# Doc2a, Double C2-like domain-containing protein alpha in Rattus norvegicus

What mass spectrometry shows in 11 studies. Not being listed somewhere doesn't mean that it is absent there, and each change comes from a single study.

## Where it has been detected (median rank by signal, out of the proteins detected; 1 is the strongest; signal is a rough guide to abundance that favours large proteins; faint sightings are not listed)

  medial amygdala; no. 2000 of 4500 (1 study)
  brain; no. 2200 of 3300 (3 studies, 2200 to 3000)
  frontal cortex; no. 2900 of 5800 (2 studies, 2900 to 3000)
  medial prefrontal cortex; no. 2700 of 4500 (1 study)
  hippocampus; no. 3800 of 8500 (2 studies, 3200 to 4400)
  spinal cord; no. 3400 of 6700 (2 studies, 3200 to 3700)